Arabidopsis thaliana Rieske (2Fe-2S) domain-containing protein (PSB33) [Q9C9I7]

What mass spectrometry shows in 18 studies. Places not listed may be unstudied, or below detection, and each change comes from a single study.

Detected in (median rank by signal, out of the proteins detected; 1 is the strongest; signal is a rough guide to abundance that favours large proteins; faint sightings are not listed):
- shoot  rank 170 of 2100 (2 studies, 160 to 190)
- leaf  rank 320 of 1700 (8 studies, middle half 260 to 370)
- seed  rank 5000 of 7800 (1 study)

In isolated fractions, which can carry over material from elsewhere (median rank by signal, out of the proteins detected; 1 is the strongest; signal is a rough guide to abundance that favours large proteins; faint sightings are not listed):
- leaf, thylakoid membranes  rank 82 of 1100 (3 studies, 68 to 83)
- leaf nuclei, nuclear extract  rank 250 of 1600 (1 study)

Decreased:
- lincomycin vs untreated, in Col-0, in 6-day-old Arabidopsis thaliana Col-0 seedlings: 25× (n=3)
- lincomycin vs untreated, in gun1-102 mutant, in 6-day-old Arabidopsis thaliana gun1-102 mutant seedlings: 29× (n=3)
- var1-1 mutant vs wild type, under cold stress at 12 °C, in whole Arabidopsis thaliana plants: 6× (n=3)
- proUBQ10::sfGFP-MfnG (OMY-producing) vs wild type, in shoots of 14-day-old Arabidopsis thaliana seedlings grown on MS Gelzan plates: 1.9× (n=3)

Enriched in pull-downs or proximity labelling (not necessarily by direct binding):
- AtMC3-GFP pull-down vs wild-type (no GFP) pull-down, both well-watered, in anti-GFP pull-downs from 3-week-old Arabidopsis thaliana plants: 3.4× (n=4)
- AtMC3-GFP pull-down vs wild-type (no GFP) pull-down, both after water withdrawal for 5 days, in anti-GFP pull-downs from 3-week-old Arabidopsis thaliana plants: 3.6× (n=4)